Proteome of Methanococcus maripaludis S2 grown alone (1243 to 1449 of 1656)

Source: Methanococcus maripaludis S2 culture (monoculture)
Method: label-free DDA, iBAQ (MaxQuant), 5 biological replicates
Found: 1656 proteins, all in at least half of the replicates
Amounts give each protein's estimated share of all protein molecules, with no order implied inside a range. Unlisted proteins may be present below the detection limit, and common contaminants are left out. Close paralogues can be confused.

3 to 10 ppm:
Gene,Accession,Protein,Matched species
ahbD,Q72DS4,AdoMet-dependent heme synthase,Nitratidesulfovibrio vulgaris
aroC,Q72DN5,Chorismate synthase,Nitratidesulfovibrio vulgaris
birA,Q6M0Z9,Biotin--protein ligase,Methanococcus maripaludis
birA,Q728P6,Bifunctional ligase/repressor BirA,Nitratidesulfovibrio vulgaris
cbiC,Q6M0E1,Precorrin-8X methylmutase CbiC/CobH,Methanococcus maripaludis
cbiD,P61988,Cobalt-precorrin-5B C(1)-methyltransferase,Methanococcus maripaludis
cheR-2,Q72AC1,Chemotaxis protein methyltransferase,Nitratidesulfovibrio vulgaris
cobY,Q6LYS3,Nucleoside triphosphate: 5-deoxyadenosylcobinamide phosphate nucleotidyltransferase,Methanococcus maripaludis
CooC,Q6LYL4,CO dehydrogenase maturation factor,Methanococcus maripaludis
cysS,Q72BQ5,Cysteine--tRNA ligase,Nitratidesulfovibrio vulgaris
dnaJ,Q725M6,Chaperone protein DnaJ,Nitratidesulfovibrio vulgaris
dop,Q6LZ44,"Chymotrypsin serine protease, family S1",Methanococcus maripaludis
DP1,Q6M1A8,DNA polymerase II small subunit,Methanococcus maripaludis
DVUA0002,Q72WT7,ParA family protein,Nitratidesulfovibrio vulgaris
DVUA0028,Q72WR1,PilZ domain-containing protein,Nitratidesulfovibrio vulgaris
DVUA0071,Q72WL8,"Glycosyl transferase, group 1/2 family protein",Nitratidesulfovibrio vulgaris
DVUA0110,Q72WH9,"Type III secretion system target, YopB family",Nitratidesulfovibrio vulgaris
DVUA0114,Q72WH5,Uncharacterized protein,Nitratidesulfovibrio vulgaris
DVUA0145,Q72WE4,Conserved domain protein,Nitratidesulfovibrio vulgaris
DVUA0152,Q72WD7,Conserved domain protein,Nitratidesulfovibrio vulgaris
DVU_0058,Q72G05,"Efflux transporter, RND family, MFP subunit",Nitratidesulfovibrio vulgaris
DVU_0069,Q72FZ4,AAA_27 domain-containing protein,Nitratidesulfovibrio vulgaris
DVU_0094,Q72FW9,Methyl-accepting chemotaxis protein,Nitratidesulfovibrio vulgaris
DVU_0182,Q72FN1,Radical SAM domain protein,Nitratidesulfovibrio vulgaris
DVU_0373,Q72F42,CoA-binding domain protein,Nitratidesulfovibrio vulgaris
DVU_0398,Q72F17,HMGL-like domain protein,Nitratidesulfovibrio vulgaris
DVU_0421,Q72EZ7,"Agmatinase, putative",Nitratidesulfovibrio vulgaris
DVU_0452,Q72EW6,MTS domain-containing protein,Nitratidesulfovibrio vulgaris
DVU_0461,Q72EV7,Predicted 3-dehydroquinate synthase,Nitratidesulfovibrio vulgaris
DVU_0535,P33389,Protein DVU_0535,Nitratidesulfovibrio vulgaris
DVU_0609,Q72EG9,"Lipoprotein, putative",Nitratidesulfovibrio vulgaris
DVU_0620,Q72EF8,"Endoribonuclease, L-PSP family",Nitratidesulfovibrio vulgaris
DVU_0645,Q72ED3,Methyl-accepting chemotaxis protein,Nitratidesulfovibrio vulgaris
DVU_0679,Q72E99,Sigma-54 dependent transcriptional regulator/response regulator,Nitratidesulfovibrio vulgaris
DVU_0683,Q72E95,Protein HflC,Nitratidesulfovibrio vulgaris
DVU_0756,Q72E23,TPR domain protein,Nitratidesulfovibrio vulgaris
DVU_0826,Q72DV3,"Glycolate oxidase, iron-sulfur subunit, putative",Nitratidesulfovibrio vulgaris
DVU_0857,Q72DS2,Radical SAM domain protein,Nitratidesulfovibrio vulgaris
DVU_0887,Q72DP2,Murein hydrolase A,Nitratidesulfovibrio vulgaris
DVU_0888,Q72DP1,Response regulator,Nitratidesulfovibrio vulgaris
DVU_0902,Q72DM7,TPR domain protein,Nitratidesulfovibrio vulgaris
DVU_0924,Q72DK5,Uncharacterized RNA methyltransferase DVU_0924,Nitratidesulfovibrio vulgaris
DVU_0943,Q72DI6,UPF0324 membrane protein DVU_0943,Nitratidesulfovibrio vulgaris
DVU_1020,Q72DA9,HD domain/sensory box protein,Nitratidesulfovibrio vulgaris
DVU_1065,Q72D64,Peptidyl-prolyl cis-trans isomerse domain protein,Nitratidesulfovibrio vulgaris
DVU_1169,Q72CW4,Methyl-accepting chemotaxis protein,Nitratidesulfovibrio vulgaris
DVU_1268,Q72CL5,General secretion pathway GspH domain-containing protein,Nitratidesulfovibrio vulgaris
DVU_1290,Q72CJ3,"Nitrate reductase, gamma subunit, putative",Nitratidesulfovibrio vulgaris
DVU_1451,Q72C33,Response regulator,Nitratidesulfovibrio vulgaris
DVU_1457,Q72C27,"Thioredoxin reductase, putative",Nitratidesulfovibrio vulgaris
DVU_1465,Q72C19,CgeB family protein,Nitratidesulfovibrio vulgaris
DVU_1520,Q72BW4,Uncharacterized protein,Nitratidesulfovibrio vulgaris
DVU_1585,Q72BP9,5-methyltetrahydrofolate--homocysteine methyltransferase,Nitratidesulfovibrio vulgaris
DVU_1592,Q72BP2,"Arginine N-succinyltransferase, beta subunit, putative",Nitratidesulfovibrio vulgaris
DVU_1611,Q72BM4,Molybdopterin oxidoreductase domain protein,Nitratidesulfovibrio vulgaris
DVU_1631,Q72BK4,Nucleotide-binding protein DVU_1631,Nitratidesulfovibrio vulgaris
DVU_1673,Q72BG3,"Acyltransferase, putative",Nitratidesulfovibrio vulgaris
DVU_1688,Q72BE8,"1-acyl-sn-glycerol-3-phosphate acyltransferase, putative",Nitratidesulfovibrio vulgaris
DVU_1708,Q72BC8,Uncharacterized protein,Nitratidesulfovibrio vulgaris
DVU_1747,Q72B89,"ATPase, histidine kinase-, DNA gyrase B-, and HSP90-like domain protein",Nitratidesulfovibrio vulgaris
DVU_1880,Q72AW0,Uncharacterized protein,Nitratidesulfovibrio vulgaris
DVU_1881,Q72AV9,PhoH family protein,Nitratidesulfovibrio vulgaris
DVU_1884,Q72AV6,Methyl-accepting chemotaxis protein,Nitratidesulfovibrio vulgaris
DVU_1959,Q72AN3,EAL domain/GGDEF domain protein,Nitratidesulfovibrio vulgaris
DVU_2022,Q72AH3,Site-specific DNA-methyltransferase (adenine-specific),Nitratidesulfovibrio vulgaris
DVU_2025,Q72AH0,BREX system P-loop protein BrxC,Nitratidesulfovibrio vulgaris
DVU_2062,Q72AD5,DNA helicase,Nitratidesulfovibrio vulgaris
DVU_2067,Q72AD0,GGDEF domain protein,Nitratidesulfovibrio vulgaris
DVU_2068,Q72AC9,HD domain protein,Nitratidesulfovibrio vulgaris
DVU_2074,Q72AC3,Chemotaxis protein CheW,Nitratidesulfovibrio vulgaris
DVU_2139,Q72A58,Histone deacetylase family protein,Nitratidesulfovibrio vulgaris
DVU_2168,Q72A29,Major head protein,Nitratidesulfovibrio vulgaris
DVU_2203,Q729Z4,"Endoribonuclease, L-PSP family",Nitratidesulfovibrio vulgaris
DVU_2211,Q729Y6,Tetratricopeptide TPR_2 repeat protein,Nitratidesulfovibrio vulgaris
DVU_2246,Q729V2,S1 RNA binding domain protein,Nitratidesulfovibrio vulgaris
DVU_2320,Q729N0,3-octaprenyl-4-hydroxybenzoate carboxy-lyase family protein,Nitratidesulfovibrio vulgaris
DVU_2324,Q729M6,Copper-translocating P-type ATPase,Nitratidesulfovibrio vulgaris
DVU_2337,Q729L3,"Peptidase, M23/M37 family",Nitratidesulfovibrio vulgaris
DVU_2349,Q729K1,Glycogen phosphorylase,Nitratidesulfovibrio vulgaris
DVU_2378,Q729H3,"Transcriptional regulator, AraC family",Nitratidesulfovibrio vulgaris
DVU_2401,Q729F0,"Hydrogenase, iron-sulfur cluster-binding subunit, putative",Nitratidesulfovibrio vulgaris
DVU_2637,Q728G6,HAMP domain protein,Nitratidesulfovibrio vulgaris
DVU_2684,Q728C0,Type IV pilus assembly PilZ,Nitratidesulfovibrio vulgaris
DVU_2763,Q727U1,TPR/GGDEF domain protein,Nitratidesulfovibrio vulgaris
DVU_2767,Q727T7,"Iron-sulfur flavoprotein, putative",Nitratidesulfovibrio vulgaris
DVU_2903,Q727F2,HD domain protein,Nitratidesulfovibrio vulgaris
DVU_2937,Q727B8,TPR domain protein/response regulator receiver domain protein,Nitratidesulfovibrio vulgaris
DVU_2984,Q726X2,ARMT1-like_dom domain-containing protein,Nitratidesulfovibrio vulgaris
DVU_2992,Q726W4,"Glycosyl transferase, group 2 family protein",Nitratidesulfovibrio vulgaris
DVU_3008,Q726U8,NeuB family protein,Nitratidesulfovibrio vulgaris
DVU_3010,Q726U6,"Aminotransferase, DegT/DnrJ/EryC1/StrS family",Nitratidesulfovibrio vulgaris
DVU_3154,Q726F4,dITP/XTP pyrophosphatase,Nitratidesulfovibrio vulgaris
DVU_3235,Q726C1,"IMP cyclohydrolase, putative",Nitratidesulfovibrio vulgaris
DVU_3273,Q726A0,Uncharacterized protein,Nitratidesulfovibrio vulgaris
DVU_3278,Q725Z5,Peptidase/PDZ domain protein,Nitratidesulfovibrio vulgaris
DVU_3291,Q725Y3,Glutamate synthase (NADPH),Nitratidesulfovibrio vulgaris
DVU_3293,Q725Y1,Thiamine pyrophosphate-requiring enzyme,Nitratidesulfovibrio vulgaris
DVU_3330,Q725U5,Uncharacterized protein,Nitratidesulfovibrio vulgaris
DVU_3356,Q725R8,NAD-dependent epimerase/dehydratase family protein,Nitratidesulfovibrio vulgaris
ehaH,Q6LX97,Putative transmembrane subunit of a hydrogenase,Methanococcus maripaludis
fba,Q72A54,"Fructose-1,6-bisphosphate aldolase, class II",Nitratidesulfovibrio vulgaris
fdhB2,F1SVF6,F420-dependent formate dehydrogenase 2 subunit beta,Methanococcus maripaludis
flaG,Q6LWN6,Flagella accessory protein G,Methanococcus maripaludis
flgI,Q72EQ3,Flagellar P-ring protein,Nitratidesulfovibrio vulgaris
fliN,Q72G17,Flagellar motor switch protein FliN,Nitratidesulfovibrio vulgaris
fmdA,Q6LZW4,"Formylmethanofuran dehydrogenase, subunit A",Methanococcus maripaludis
ftsH,Q72CK5,ATP-dependent zinc metalloprotease FtsH,Nitratidesulfovibrio vulgaris
ftsZ,Q728V3,Cell division protein FtsZ,Nitratidesulfovibrio vulgaris
fwdH,Q6LXV2,"Tungsten containing formylmethanofuran dehydrogenase, subunit H",Methanococcus maripaludis
hemB,Q72DS3,Delta-aminolevulinic acid dehydratase,Nitratidesulfovibrio vulgaris
hisC,Q72DA0,Histidinol-phosphate aminotransferase,Nitratidesulfovibrio vulgaris
hpt,Q6M0X3,Hypoxanthine/guanine phosphoribosyltransferase,Methanococcus maripaludis
hrcA,Q72DW6,Heat-inducible transcription repressor HrcA,Nitratidesulfovibrio vulgaris
icd,Q72EU1,Isocitrate dehydrogenase (NADP(+)),Nitratidesulfovibrio vulgaris
ilvE,Q725L6,Branched-chain-amino-acid aminotransferase,Nitratidesulfovibrio vulgaris
ilvN-2,Q72CA7,Acetolactate synthase,Nitratidesulfovibrio vulgaris
katA,Q72WJ8,Catalase,Nitratidesulfovibrio vulgaris
kdsA,P61654,2-dehydro-3-deoxyphosphooctonate aldolase,Nitratidesulfovibrio vulgaris
kdsB,Q726J3,3-deoxy-manno-octulosonate cytidylyltransferase,Nitratidesulfovibrio vulgaris
livF,Q727W4,"High-affinity branched-chain amino acid ABC transporter, ATP-binding protein",Nitratidesulfovibrio vulgaris
MMP0005,Q6M1B1,DUF2254 domain-containing protein,Methanococcus maripaludis
MMP0024,Q6M193,"Putative AAA superfamily ATPase, similar to FtsH",Methanococcus maripaludis
MMP0128,Q6M0Z0,Kynurenine formamidase,Methanococcus maripaludis
MMP0142,Q6M0X6,Thiamine pyrophosphate dependent enzyme related to acetolactate synthase,Methanococcus maripaludis
MMP0175,Q6M0U3,Uncharacterized protein,Methanococcus maripaludis
MMP0194,Q6M0S5,DUF2202 domain-containing protein,Methanococcus maripaludis
MMP0211,Q6M0Q8,DUF434 domain-containing protein,Methanococcus maripaludis
MMP0255,Q6M0L5,Isoleucyl-tRNA synthetase related,Methanococcus maripaludis
MMP0277,Q6M0J3,TraB family,Methanococcus maripaludis
MMP0321,Q6M0F0,Conserved hypothetical archaeal protein,Methanococcus maripaludis
MMP0343,Q6M0C8,Diphthami_syn_2 domain-containing protein,Methanococcus maripaludis
MMP0376,Q6M095,ATP-dependent DNA ligase,Methanococcus maripaludis
MMP0426,Q6M045,Nitroreductase family,Methanococcus maripaludis
MMP0450,Q6M023,Ferredoxin,Methanococcus maripaludis
MMP0454,Q6M019,Conserved hypothetical archaeal protein,Methanococcus maripaludis
MMP0457,Q6M016,Probable ATP dependent RNA helicase,Methanococcus maripaludis
MMP0505,Q6LZW8,DUF364 domain-containing protein,Methanococcus maripaludis
MMP0523,Q6LZV0,ABC transporter ATP-binding protein,Methanococcus maripaludis
MMP0526,Q6LZU7,Uncharacterized protein,Methanococcus maripaludis
MMP0527,Q6LZU6,Conserved hypothetical archaeal protein,Methanococcus maripaludis
MMP0529,Q6LZU4,Sulfate transporter family,Methanococcus maripaludis
MMP0547,Q6LZS6,RecJ related protein,Methanococcus maripaludis
MMP0554,Q6LZS0,SAM (And some other nucleotide) binding motif,Methanococcus maripaludis
MMP0556,Q6LZR8,Uncharacterized protein,Methanococcus maripaludis
MMP0643,Q6LZI5,DUF354 domain-containing protein,Methanococcus maripaludis
MMP0674,Q6LZF5,Helix-turn-helix DNA binding protein,Methanococcus maripaludis
MMP0717,Q6LZB2,Uncharacterized protein,Methanococcus maripaludis
MMP0795,Q6LZ34,Cyclophil_like2 domain-containing protein,Methanococcus maripaludis
MMP0807,Q6LZ22,Carboxymuconolactone decarboxylase Related Protein,Methanococcus maripaludis
MMP0815,Q6LZ14,Parallel beta-helix repeat protein,Methanococcus maripaludis
MMP0891,Q6LYU6,Exonuclease,Methanococcus maripaludis
MMP0892,Q6LYU5,Acetyltransferase related protein,Methanococcus maripaludis
MMP0898,Q6LYT9,"Cellulose-binding, bacterial type",Methanococcus maripaludis
MMP0899,Q6LYT8,ATP/GTP-binding site motif A (P-loop),Methanococcus maripaludis
MMP0907,Q6LYT1,Predicted archaeal transcriptional regulator,Methanococcus maripaludis
MMP0922,Q6LYR6,Possible phage infection protein,Methanococcus maripaludis
MMP1001,Q6LYJ0,DNA repair protein,Methanococcus maripaludis
MMP1083,Q6LYA8,Imidazole glycerol-phosphate synthase,Methanococcus maripaludis
MMP1112,Q6LY79,Conserved hypothetical archaeal protein,Methanococcus maripaludis
MMP1165,Q6LY28,"Haloacid dehalogenase/epoxide hydrolase:ATPase, E1-E2 type:Heavy metal transport/detoxification protein",Methanococcus maripaludis
MMP1183,Q6LY10,Iron ABC transporter ATPase subunit,Methanococcus maripaludis
MMP1225,Q6LXX1,Amino acid ABC-type transporter related protein,Methanococcus maripaludis
MMP1234,Q6LXW2,Conserved hypothetical membrane related protein,Methanococcus maripaludis
MMP1236,Q6LXW0,UPF0280 protein MMP1236,Methanococcus maripaludis
MMP1269,Q6LXS9,YCII domain-containing protein,Methanococcus maripaludis
MMP1292,Q6LXQ7,"Glucan 1,4-alpha-glucosidase",Methanococcus maripaludis
MMP1355,Q6LXJ5,Bacterial transferase hexapeptide repeat,Methanococcus maripaludis
MMP1356,Q6LXJ4,ATP_bind_3 domain-containing protein,Methanococcus maripaludis
MMP1387,P61652,MEMO1 family protein MMP1387,Methanococcus maripaludis
MMP1395,Q6LXF6,"Helix-hairpin-helix motif:DEAD/DEAH box helicase:Helicase, C-terminal:Helix-hairpin-helix DNA-binding, class 1:ERCC4 domain",Methanococcus maripaludis
MMP1396,Q6LXF5,Aminotransferase (Subgroup I),Methanococcus maripaludis
MMP1471,Q6LX81,Uncharacterized protein MMP1471,Methanococcus maripaludis
MMP1501,Q6LX51,Phosphoesterase,Methanococcus maripaludis
MMP1554,Q6LX00,Conserved hypothetical archaeal protein,Methanococcus maripaludis
MMP1652,P61618,Uncharacterized solute-binding protein MMP1652,Methanococcus maripaludis
MMP1653,Q6LWQ4,Uncharacterized protein,Methanococcus maripaludis
MMP1664,Q6LWP5,F420_ligase domain-containing protein,Methanococcus maripaludis
mraZ,Q728T9,Transcriptional regulator MraZ,Nitratidesulfovibrio vulgaris
msrA,Q6LYY1,Peptide methionine sulfoxide reductase MsrA,Methanococcus maripaludis
nifB,Q72WT2,FeMo cofactor biosynthesis protein NifB,Nitratidesulfovibrio vulgaris
nifK,P0CW53,Nitrogenase molybdenum-iron protein beta chain,Methanococcus maripaludis
nnrD,Q72AT1,Bifunctional NAD(P)H-hydrate repair enzyme,Nitratidesulfovibrio vulgaris
nrfA,Q72EF3,Cytochrome c nitrite reductase subunit NrfA,Nitratidesulfovibrio vulgaris
pqiB,Q726I1,Paraquat-inducible protein B,Nitratidesulfovibrio vulgaris
priS,Q6M146,DNA primase small subunit PriS,Methanococcus maripaludis
proA,Q72AN9,Gamma-glutamyl phosphate reductase,Nitratidesulfovibrio vulgaris
pspA,Q726W8,Phage shock protein A,Nitratidesulfovibrio vulgaris
purB,Q727B3,Adenylosuccinate lyase,Nitratidesulfovibrio vulgaris
pyrF,Q72DM8,Orotidine 5'-phosphate decarboxylase,Nitratidesulfovibrio vulgaris
queA,Q725S3,S-adenosylmethionine:tRNA ribosyltransferase-isomerase,Nitratidesulfovibrio vulgaris
ribK,Q6M0T4,Riboflavin kinase,Methanococcus maripaludis
rlmH,Q6LYF4,Putative ribosomal RNA large subunit methyltransferase H,Methanococcus maripaludis
rnz,Q6LYT2,Ribonuclease Z,Methanococcus maripaludis
rpmB,Q72CS2,Large ribosomal subunit protein bL28,Nitratidesulfovibrio vulgaris
rpoC,Q727C6,DNA-directed RNA polymerase subunit beta',Nitratidesulfovibrio vulgaris
rsmA,Q6LYK4,Probable ribosomal RNA small subunit methyltransferase A,Methanococcus maripaludis
selB,Q72ER9,SelB translation factor,Nitratidesulfovibrio vulgaris
tiaS,Q6LZK9,tRNA(Ile2) 2-agmatinylcytidine synthetase TiaS,Methanococcus maripaludis
tkt,Q728S3,Transketolase,Nitratidesulfovibrio vulgaris
tolB,Q726K4,Tol-Pal system protein TolB,Nitratidesulfovibrio vulgaris
trxB-1,Q72F38,Thioredoxin reductase,Nitratidesulfovibrio vulgaris
uvrC,Q72DX8,UvrABC system protein C,Nitratidesulfovibrio vulgaris

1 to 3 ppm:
Gene,Accession,Protein,Organism
DVU_1059,Q72D70,"Aminotransferase, putative",Nitratidesulfovibrio vulgaris
DVU_2470,Q728Y2,"Membrane protein, putaive",Nitratidesulfovibrio vulgaris
DVU_2616,Q728I7,Histidine kinase,Nitratidesulfovibrio vulgaris
gcvPB,Q72C60,Glycine dehydrogenase (aminomethyl-transferring),Nitratidesulfovibrio vulgaris
MMP1224,Q6LXX2,ABC-type amino acid transport/signal transduction systems periplasmic component-related,Methanococcus maripaludis